# Mus musculus D630039A03Rik (RIKEN cDNA D630039A03 gene)

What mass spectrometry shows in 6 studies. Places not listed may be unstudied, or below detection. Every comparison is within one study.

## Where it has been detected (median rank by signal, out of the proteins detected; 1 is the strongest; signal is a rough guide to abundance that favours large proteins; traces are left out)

- intestinal crypts  rank 1700 of 4100 (1 study)
- large intestine  rank 4000 of 7300 (1 study)

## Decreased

- distal colon of mice; treated vs untreated: 1.7× (n=8)
- intestinal epithelial cells isolated from the colon of mice; wild-type Citrobacter rodentium infection vs uninfected: 1.4× (n=2)
- pancreatic islets of female mice; beta-cell Vps41 knockout vs floxed control: 3.1× (n=3)
- proximal colon of mice; treated vs untreated: 1.7× (n=8)
- in vitro polarised CD4+ T cells from spleen and lymph nodes of mice; pathogenic Th2 (TSLP + anti-GITR) vs classical Th2 polarisation, in HDAC1 knockout cells: 1.6× (n=4)